**Salmo salar 14-3-3 protein eta (1433F)**

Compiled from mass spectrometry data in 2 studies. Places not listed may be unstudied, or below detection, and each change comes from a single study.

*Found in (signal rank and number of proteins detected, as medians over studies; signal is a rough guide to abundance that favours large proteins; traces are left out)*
• cerebellum; #350 of 9300 (1 study)
• telencephalon; #400 of 9700 (1 study)
• optic tectum; #410 of 9400 (1 study)
• medulla oblongata; #510 of 9100 (1 study)
• pituitary gland; #730 of 9400 (1 study)
• skin mucus; #350 of 860 (1 study)